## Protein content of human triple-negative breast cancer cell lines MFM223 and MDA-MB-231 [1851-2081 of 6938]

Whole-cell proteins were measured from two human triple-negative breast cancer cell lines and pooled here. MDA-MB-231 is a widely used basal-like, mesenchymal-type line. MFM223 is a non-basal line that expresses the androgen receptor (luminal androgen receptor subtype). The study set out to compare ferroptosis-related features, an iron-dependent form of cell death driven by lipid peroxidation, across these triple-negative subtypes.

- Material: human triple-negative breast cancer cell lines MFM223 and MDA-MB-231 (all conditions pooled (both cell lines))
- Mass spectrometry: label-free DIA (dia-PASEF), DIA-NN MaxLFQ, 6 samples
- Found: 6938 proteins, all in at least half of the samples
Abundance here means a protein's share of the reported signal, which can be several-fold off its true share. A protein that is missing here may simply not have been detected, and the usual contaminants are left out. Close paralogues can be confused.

| gene name | protein id | name | amount (ppm) | detected in |
| --- | --- | --- | --- | --- |
| UROD | P06132 | Uroporphyrinogen decarboxylase | 69 | 6/6 |
| LMO7 | Q8WWI1 | LIM domain only protein 7 | 69 | 6/6 |
| PLOD2 | O00469 | Procollagen-lysine,2-oxoglutarate 5-dioxygenase 2 | 69 | 6/6 |
| FHL2 | Q14192 | Four and a half LIM domains protein 2 | 69 | 6/6 |
| SNAP29 | O95721 | Synaptosomal-associated protein 29 | 69 | 6/6 |
| HBS1L | Q9Y450 | HBS1-like protein | 69 | 6/6 |
| DBN1 | Q16643 | Drebrin | 68 | 6/6 |
| ACSL1 | P33121 | Long-chain-fatty-acid--CoA ligase 1 | 68 | 6/6 |
| ACYP1 | P07311 | Acylphosphatase-1 | 68 | 6/6 |
| PCID2 | Q5JVF3 | PCI domain-containing protein 2 | 68 | 6/6 |
| RAB10 | P61026 | Ras-related protein Rab-10 | 68 | 6/6 |
| POLDIP2 | Q9Y2S7 | Polymerase delta-interacting protein 2 | 68 | 6/6 |
| NEDD4 | P46934 | E3 ubiquitin-protein ligase NEDD4 | 68 | 6/6 |
| DNAJC9 | Q8WXX5 | DnaJ homolog subfamily C member 9 | 68 | 6/6 |
| COX5A | P20674 | Cytochrome c oxidase subunit 5A, mitochondrial | 68 | 6/6 |
| GTPBP4 | Q9BZE4 | GTP-binding protein 4 | 68 | 6/6 |
| NNMT | P40261 | Nicotinamide N-methyltransferase | 68 | 5/6 |
| EDC4 | Q6P2E9 | Enhancer of mRNA-decapping protein 4 | 68 | 6/6 |
| NOL7 | Q9UMY1 | U3 small nucleolar RNA-associated protein NOL7 | 68 | 6/6 |
| ACBD3 | Q9H3P7 | Golgi resident protein GCP60 | 68 | 6/6 |
| CBR3 | O75828 | Carbonyl reductase [NADPH] 3 | 68 | 6/6 |
| NFS1 | Q9Y697 | Cysteine desulfurase | 68 | 6/6 |
| PTPN23 | Q9H3S7 | Tyrosine-protein phosphatase non-receptor type 23 | 68 | 6/6 |
| MTX1 | Q13505 | Metaxin-1 | 68 | 6/6 |
| GIGYF2 | Q6Y7W6 | GRB10-interacting GYF protein 2 | 67 | 6/6 |
| FLOT1 | O75955 | Flotillin-1 | 67 | 6/6 |
| EXOSC6 | Q5RKV6 | Exosome complex component MTR3 | 67 | 6/6 |
| NRBP1 | Q9UHY1 | Nuclear receptor-binding protein | 67 | 6/6 |
| SPCS2 | Q15005 | Signal peptidase complex subunit 2 | 67 | 6/6 |
| CLCC1 | Q96S66 | Chloride channel CLIC-like protein 1 | 67 | 6/6 |
| ESYT2 | A0FGR8 | Extended synaptotagmin-2 | 67 | 6/6 |
| TIMM8A | O60220 | Mitochondrial import inner membrane translocase subunit Tim8 A | 67 | 6/6 |
| LIN7C | Q9NUP9 | Protein lin-7 homolog C | 67 | 6/6 |
| CDC73 | Q6P1J9 | Parafibromin | 67 | 6/6 |
| TSG101 | Q99816 | Tumor susceptibility gene 101 protein | 67 | 6/6 |
| USP10 | Q14694 | Ubiquitin carboxyl-terminal hydrolase 10 | 67 | 6/6 |
| COTL1 | Q14019 | Coactosin-like protein | 67 | 6/6 |
| NOP14 | P78316 | Nucleolar protein 14 | 67 | 6/6 |
| SNRPF | P62306 | Small nuclear ribonucleoprotein F | 67 | 6/6 |
| IDH3B | O43837 | Isocitrate dehydrogenase [NAD] subunit beta, mitochondrial | 67 | 6/6 |
| ADSL | P30566 | Adenylosuccinate lyase | 67 | 6/6 |
| SERINC1 | Q9NRX5 | Serine incorporator 1 | 67 | 6/6 |
| PHAX | Q9H814 | Phosphorylated adapter RNA export protein | 67 | 6/6 |
| ARHGEF2 | Q92974 | Rho guanine nucleotide exchange factor 2 | 66 | 6/6 |
| MOB4 | Q9Y3A3 | MOB-like protein phocein | 66 | 6/6 |
| MAPK3 | P27361 | Mitogen-activated protein kinase 3 | 66 | 6/6 |
| RBM25 | P49756 | RNA-binding protein 25 | 66 | 6/6 |
| NUDCD2 | Q8WVJ2 | NudC domain-containing protein 2 | 66 | 6/6 |
| NMD3 | Q96D46 | 60S ribosomal export protein NMD3 | 66 | 6/6 |
| SMNDC1 | O75940 | Survival of motor neuron-related-splicing factor 30 | 66 | 6/6 |
| SDSL | Q96GA7 | Serine dehydratase-like | 66 | 6/6 |
| GNA13 | Q14344 | Guanine nucleotide-binding protein subunit alpha-13 | 66 | 6/6 |
| COPS7A | Q9UBW8 | COP9 signalosome complex subunit 7a | 66 | 6/6 |
| LNPEP | Q9UIQ6 | Leucyl-cystinyl aminopeptidase | 66 | 6/6 |
| NDUFA13 | Q9P0J0 | NADH dehydrogenase [ubiquinone] 1 alpha subcomplex subunit 13 | 66 | 6/6 |
| GSK3B | P49841 | Glycogen synthase kinase-3 beta | 66 | 6/6 |
| ABCF3 | Q9NUQ8 | ATP-binding cassette sub-family F member 3 | 66 | 6/6 |
| LSM14A | Q8ND56 | Protein LSM14 homolog A | 66 | 6/6 |
| USE1 | Q9NZ43 | Vesicle transport protein USE1 | 66 | 6/6 |
| PNPO | Q9NVS9 | Pyridoxine-5'-phosphate oxidase | 66 | 6/6 |
| ALG2 | Q9H553 | Alpha-1,3/1,6-mannosyltransferase ALG2 | 66 | 6/6 |
| VWA8 | A3KMH1 | von Willebrand factor A domain-containing protein 8 | 66 | 6/6 |
| IRF2BPL | Q9H1B7 | Probable E3 ubiquitin-protein ligase IRF2BPL | 66 | 6/6 |
| MRPL1 | Q9BYD6 | Large ribosomal subunit protein uL1m | 66 | 6/6 |
| ARL5B | Q96KC2 | ADP-ribosylation factor-like protein 5B | 66 | 6/6 |
| PPP1R7 | Q15435 | Protein phosphatase 1 regulatory subunit 7 | 66 | 6/6 |
| KCTD5 | Q9NXV2 | BTB/POZ domain-containing protein KCTD5 | 65 | 6/6 |
| MUC1 | P15941 | Mucin-1 | 65 | 6/6 |
| NCAM2 | O15394 | Neural cell adhesion molecule 2 | 65 | 3/6 |
| EEFSEC | P57772 | Selenocysteine-specific elongation factor | 65 | 6/6 |
| VPS25 | Q9BRG1 | Vacuolar protein-sorting-associated protein 25 | 65 | 6/6 |
| CUL5 | Q93034 | Cullin-5 | 65 | 6/6 |
| PKN1 | Q16512 | Serine/threonine-protein kinase N1 | 65 | 6/6 |
| CTNNBL1 | Q8WYA6 | Beta-catenin-like protein 1 | 65 | 6/6 |
| PPP1R12A | O14974 | Protein phosphatase 1 regulatory subunit 12A | 65 | 6/6 |
| ZNF326 | Q5BKZ1 | DBIRD complex subunit ZNF326 | 65 | 6/6 |
| PAM16 | Q9Y3D7 | Mitochondrial import inner membrane translocase subunit TIM16 | 65 | 6/6 |
| LRPAP1 | P30533 | Alpha-2-macroglobulin receptor-associated protein | 65 | 6/6 |
| ANKRD50 | Q9ULJ7 | Ankyrin repeat domain-containing protein 50 | 65 | 6/6 |
| ARHGAP18 | Q8N392 | Rho GTPase-activating protein 18 | 65 | 6/6 |
| GNL3 | Q9BVP2 | Guanine nucleotide-binding protein-like 3 | 65 | 6/6 |
| CHP1 | Q99653 | Calcineurin B homologous protein 1 | 65 | 6/6 |
| ABCD3 | P28288 | ATP-binding cassette sub-family D member 3 | 65 | 6/6 |
| SRC | P12931 | Proto-oncogene tyrosine-protein kinase Src | 65 | 6/6 |
| NDUFS7 | O75251 | NADH dehydrogenase [ubiquinone] iron-sulfur protein 7, mitochondrial | 65 | 6/6 |
| DDX18 | Q9NVP1 | ATP-dependent RNA helicase DDX18 | 64 | 6/6 |
| NOL6 | Q9H6R4 | Nucleolar protein 6 | 64 | 6/6 |
| FAM162A | Q96A26 | Protein FAM162A | 64 | 6/6 |
| TEX264 | Q9Y6I9 | Testis-expressed protein 264 | 64 | 6/6 |
| GSS | P48637 | Glutathione synthetase | 64 | 6/6 |
| CAB39 | Q9Y376 | Calcium-binding protein 39 | 64 | 6/6 |
| CNOT10 | Q9H9A5 | CCR4-NOT transcription complex subunit 10 | 64 | 6/6 |
| BROX | Q5VW32 | BRO1 domain-containing protein BROX | 64 | 6/6 |
| NDUFC2-KCTD14/NDUFC2 | E9PQ53 | NADH dehydrogenase [ubiquinone] 1 subunit C2, isoform 2 | 64 | 6/6 |
| GSDMD | P57764 | Gasdermin-D | 64 | 3/6 |
| UBE2T | Q9NPD8 | Ubiquitin-conjugating enzyme E2 T | 64 | 6/6 |
| UCK2 | Q9BZX2 | Uridine-cytidine kinase 2 | 64 | 6/6 |
| TPP2 | P29144 | Tripeptidyl-peptidase 2 | 64 | 6/6 |
| MFSD10 | Q14728 | Major facilitator superfamily domain-containing protein 10 | 64 | 6/6 |
| CDK2 | P24941 | Cyclin-dependent kinase 2 | 64 | 6/6 |
| ARL2BP | Q9Y2Y0 | ADP-ribosylation factor-like protein 2-binding protein | 64 | 6/6 |
| EXOC7 | Q9UPT5 | Exocyst complex component 7 | 64 | 6/6 |
| CFDP1 | Q9UEE9 | Craniofacial development protein 1 | 64 | 6/6 |
| SORL1 | Q92673 | Sortilin-related receptor | 64 | 6/6 |
| DIP2B | Q9P265 | Disco-interacting protein 2 homolog B | 64 | 6/6 |
| NIBAN1 | Q9BZQ8 | Protein Niban 1 | 64 | 6/6 |
| DNAJC11 | Q9NVH1 | DnaJ homolog subfamily C member 11 | 64 | 6/6 |
| NSA2 | O95478 | Ribosome biogenesis protein NSA2 homolog | 64 | 6/6 |
| TRAPPC1 | Q9Y5R8 | Trafficking protein particle complex subunit 1 | 64 | 6/6 |
| FAM114A1 | Q8IWE2 | Protein NOXP20 | 63 | 6/6 |
| GLTP | Q9NZD2 | Glycolipid transfer protein | 63 | 6/6 |
| GMFB | P60983 | Glia maturation factor beta | 63 | 6/6 |
| MAP2K4 | P45985 | Dual specificity mitogen-activated protein kinase kinase 4 | 63 | 6/6 |
| TRAPPC3 | O43617 | Trafficking protein particle complex subunit 3 | 63 | 6/6 |
| COG7 | P83436 | Conserved oligomeric Golgi complex subunit 7 | 63 | 6/6 |
| PRPF4 | O43172 | U4/U6 small nuclear ribonucleoprotein Prp4 | 63 | 6/6 |
| VAMP7 | P51809 | Vesicle-associated membrane protein 7 | 63 | 6/6 |
| TNC | P24821 | Tenascin | 63 | 6/6 |
| PIGS | Q96S52 | GPI-anchor transamidase component PIGS | 63 | 6/6 |
| NAT10 | Q9H0A0 | RNA cytidine acetyltransferase | 63 | 6/6 |
| NXF1 | Q9UBU9 | Nuclear RNA export factor 1 | 63 | 6/6 |
| GALE | Q14376 | UDP-glucose 4-epimerase | 63 | 6/6 |
| PUDP | Q08623 | Pseudouridine-5'-phosphatase | 63 | 6/6 |
| TLE3 | Q04726 | Transducin-like enhancer protein 3 | 63 | 6/6 |
| PMPCA | Q10713 | Mitochondrial-processing peptidase subunit alpha | 63 | 6/6 |
| GBP2 | P32456 | Guanylate-binding protein 2 | 63 | 6/6 |
| DAG1 | Q14118 | Dystroglycan 1 | 63 | 6/6 |
| WDR3 | Q9UNX4 | WD repeat-containing protein 3 | 63 | 6/6 |
| RRP1B | Q14684 | Ribosomal RNA processing protein 1 homolog B | 63 | 6/6 |
| WNK1 | Q9H4A3 | Serine/threonine-protein kinase WNK1 | 63 | 6/6 |
| TXNL4A | P83876 | Thioredoxin-like protein 4A | 63 | 6/6 |
| UBE2O | Q9C0C9 | (E3-independent) E2 ubiquitin-conjugating enzyme | 62 | 6/6 |
| F11R | Q9Y624 | Junctional adhesion molecule A | 62 | 6/6 |
| NOL11 | Q9H8H0 | Nucleolar protein 11 | 62 | 6/6 |
| OGFOD1 | Q8N543 | Prolyl 3-hydroxylase OGFOD1 | 62 | 6/6 |
| ELP1 | O95163 | Elongator complex protein 1 | 62 | 6/6 |
| LSM2 | Q9Y333 | U6 snRNA-associated Sm-like protein LSm2 | 62 | 6/6 |
| BPNT2 | Q9NX62 | Golgi-resident adenosine 3',5'-bisphosphate 3'-phosphatase | 62 | 6/6 |
| SERPINB6 | P35237 | Serpin B6 | 62 | 6/6 |
| SHTN1 | A0MZ66 | Shootin-1 | 62 | 6/6 |
| WDR6 | Q9NNW5 | tRNA (34-2'-O)-methyltransferase regulator WDR6 | 62 | 6/6 |
| MSTO1 | Q9BUK6 | Protein misato homolog 1 | 62 | 6/6 |
| PGM3 | O95394 | Phosphoacetylglucosamine mutase | 62 | 6/6 |
| COMTD1 | Q86VU5 | Catechol O-methyltransferase domain-containing protein 1 | 62 | 5/6 |
| RNASET2 | O00584 | Ribonuclease T2 | 62 | 6/6 |
| DHCR7 | Q9UBM7 | 7-dehydrocholesterol reductase | 62 | 6/6 |
| PALM2AKAP2 | Q9Y2D5 | PALM2-AKAP2 fusion protein | 62 | 6/6 |
| RAB23 | Q9ULC3 | Ras-related protein Rab-23 | 62 | 6/6 |
| ADPRS | Q9NX46 | ADP-ribosylhydrolase ARH3 | 62 | 6/6 |
| DARS2 | Q6PI48 | Aspartate--tRNA ligase, mitochondrial | 62 | 6/6 |
| TBC1D15 | Q8TC07 | TBC1 domain family member 15 | 62 | 6/6 |
| GDE1 | Q9NZC3 | Glycerophosphodiester phosphodiesterase 1 | 62 | 6/6 |
| PWP1 | Q13610 | Periodic tryptophan protein 1 homolog | 62 | 6/6 |
| NUFIP1 | Q9UHK0 | FMR1-interacting protein NUFIP1 | 62 | 6/6 |
| SEC24D | O94855 | Protein transport protein Sec24D | 62 | 6/6 |
| FKBP8 | Q14318 | Peptidyl-prolyl cis-trans isomerase FKBP8 | 62 | 6/6 |
| GLB1 | P16278 | Beta-galactosidase | 61 | 6/6 |
| DDX54 | Q8TDD1 | ATP-dependent RNA helicase DDX54 | 61 | 6/6 |
| RABGAP1 | Q9Y3P9 | Rab GTPase-activating protein 1 | 61 | 6/6 |
| NSL1 | Q96IY1 | Kinetochore-associated protein NSL1 homolog | 61 | 6/6 |
| PSEN2 | P49810 | Presenilin-2 | 61 | 6/6 |
| ZFYVE19 | Q96K21 | Abscission/NoCut checkpoint regulator | 61 | 6/6 |
| PCYT2 | Q99447 | Ethanolamine-phosphate cytidylyltransferase | 61 | 6/6 |
| MRPL44 | Q9H9J2 | Large ribosomal subunit protein mL44 | 61 | 6/6 |
| MTCL1 | Q9Y4B5 | Microtubule cross-linking factor 1 | 61 | 4/6 |
| SLC37A4 | O43826 | Glucose-6-phosphate exchanger SLC37A4 | 61 | 6/6 |
| PDE4D | Q08499 | 3',5'-cyclic-AMP phosphodiesterase 4D | 61 | 4/6 |
| EHD2 | Q9NZN4 | EH domain-containing protein 2 | 61 | 3/6 |
| PLS1 | Q14651 | Plastin-1 | 61 | 6/6 |
| ASPH | Q12797 | Aspartyl/asparaginyl beta-hydroxylase | 61 | 6/6 |
| CISD2 | Q8N5K1 | CDGSH iron-sulfur domain-containing protein 2 | 61 | 6/6 |
| TMX3 | Q96JJ7 | Protein disulfide-isomerase TMX3 | 61 | 6/6 |
| ACY1 | Q03154 | Aminoacylase-1 | 61 | 6/6 |
| MRPL2 | Q5T653 | Large ribosomal subunit protein uL2m | 61 | 6/6 |
| AARS2 | Q5JTZ9 | Alanine--tRNA ligase, mitochondrial | 61 | 6/6 |
| MRE11 | P49959 | Double-strand break repair protein MRE11 | 61 | 6/6 |
| RBPJ | Q06330 | Recombining binding protein suppressor of hairless | 61 | 6/6 |
| TBC1D17 | Q9HA65 | TBC1 domain family member 17 | 61 | 6/6 |
| MRPS34 | P82930 | Small ribosomal subunit protein mS34 | 61 | 6/6 |
| POLE3 | Q9NRF9 | DNA polymerase epsilon subunit 3 | 60 | 6/6 |
| TMTC3 | Q6ZXV5 | Protein O-mannosyl-transferase TMTC3 | 60 | 6/6 |
| MIPEP | Q99797 | Mitochondrial intermediate peptidase | 60 | 6/6 |
| EIF2AK2 | P19525 | Interferon-induced, double-stranded RNA-activated protein kinase | 60 | 6/6 |
| SPC24 | Q8NBT2 | Kinetochore protein Spc24 | 60 | 6/6 |
| GTF3C3 | Q9Y5Q9 | General transcription factor 3C polypeptide 3 | 60 | 6/6 |
| CDC5L | Q99459 | Cell division cycle 5-like protein | 60 | 6/6 |
| NDUFV2 | P19404 | NADH dehydrogenase [ubiquinone] flavoprotein 2, mitochondrial | 60 | 6/6 |
| AFG2A | Q8NB90 | ATPase family gene 2 protein homolog A | 60 | 6/6 |
| OTUD6B | Q8N6M0 | Deubiquitinase OTUD6B | 60 | 6/6 |
| DCUN1D5 | Q9BTE7 | DCN1-like protein 5 | 60 | 6/6 |
| GATD3 | P0DPI2 | Glutamine amidotransferase-like class 1 domain-containing protein 3, mitochondrial | 60 | 6/6 |
| HGH1 | Q9BTY7 | Protein HGH1 homolog | 60 | 6/6 |
| NDUFAF3 | Q9BU61 | NADH dehydrogenase [ubiquinone] 1 alpha subcomplex assembly factor 3 | 60 | 6/6 |
| BBX | Q8WY36 | HMG box transcription factor BBX | 60 | 6/6 |
| PITRM1 | Q5JRX3 | Presequence protease, mitochondrial | 60 | 6/6 |
| PNKP | Q96T60 | Bifunctional polynucleotide phosphatase/kinase | 60 | 6/6 |
| PTER | Q96BW5 | N-acetyltaurine hydrolase | 60 | 6/6 |
| YARS2 | Q9Y2Z4 | Tyrosine--tRNA ligase, mitochondrial | 60 | 6/6 |
| SQLE | Q14534 | Squalene monooxygenase | 60 | 4/6 |
| RABGGTA | Q92696 | Geranylgeranyl transferase type-2 subunit alpha | 60 | 6/6 |
| CSNK1D | P48730 | Casein kinase I isoform delta | 60 | 6/6 |
| GOLM1 | Q8NBJ4 | Golgi membrane protein 1 | 60 | 6/6 |
| MYO6 | Q9UM54 | Unconventional myosin-VI | 59 | 6/6 |
| CLCN7 | P51798 | H(+)/Cl(-) exchange transporter 7 | 59 | 6/6 |
| CIRBP | Q14011 | Cold-inducible RNA-binding protein | 59 | 6/6 |
| RB1 | P06400 | Retinoblastoma-associated protein | 59 | 6/6 |
| HPF1 | Q9NWY4 | Histone PARylation factor 1 | 59 | 6/6 |
| PNPT1 | Q8TCS8 | Polyribonucleotide nucleotidyltransferase 1, mitochondrial | 59 | 6/6 |
| MRPS15 | P82914 | Small ribosomal subunit protein uS15m | 59 | 6/6 |
| ATAD1 | Q8NBU5 | Outer mitochondrial transmembrane helix translocase | 59 | 6/6 |
| RNF20 | Q5VTR2 | E3 ubiquitin-protein ligase BRE1A | 59 | 6/6 |
| CCNB1 | P14635 | G2/mitotic-specific cyclin-B1 | 59 | 6/6 |
| PFDN6 | O15212 | Prefoldin subunit 6 | 59 | 6/6 |
| GATAD2A | Q86YP4 | Transcriptional repressor p66-alpha | 59 | 6/6 |
| MRPL20 | Q9BYC9 | Large ribosomal subunit protein bL20m | 59 | 6/6 |
| DBR1 | Q9UK59 | Lariat debranching enzyme | 59 | 6/6 |
| NUP107 | P57740 | Nuclear pore complex protein Nup107 | 59 | 6/6 |
| RGS10 | O43665 | Regulator of G-protein signaling 10 | 59 | 6/6 |
| XPO5 | Q9HAV4 | Exportin-5 | 59 | 6/6 |
| RHEB | Q15382 | GTP-binding protein Rheb | 59 | 6/6 |
| NUP43 | Q8NFH3 | Nucleoporin Nup43 | 59 | 6/6 |
| NDUFAF7 | Q7L592 | Protein arginine methyltransferase NDUFAF7, mitochondrial | 59 | 6/6 |
| DHPS | P49366 | Deoxyhypusine synthase | 59 | 6/6 |
| PYCR3 | Q53H96 | Pyrroline-5-carboxylate reductase 3 | 59 | 6/6 |
| UBXN4 | Q92575 | UBX domain-containing protein 4 | 59 | 6/6 |
| NDUFA5 | Q16718 | NADH dehydrogenase [ubiquinone] 1 alpha subcomplex subunit 5 | 59 | 6/6 |
| DNAJC2 | Q99543 | DnaJ homolog subfamily C member 2 | 59 | 6/6 |
| GOLGA5 | Q8TBA6 | Golgin subfamily A member 5 | 59 | 6/6 |
| USP15 | Q9Y4E8 | Ubiquitin carboxyl-terminal hydrolase 15 | 59 | 6/6 |
| SERPINB7 | O75635 | Serpin B7 | 59 | 6/6 |
| UFL1 | O94874 | E3 UFM1-protein ligase 1 | 59 | 6/6 |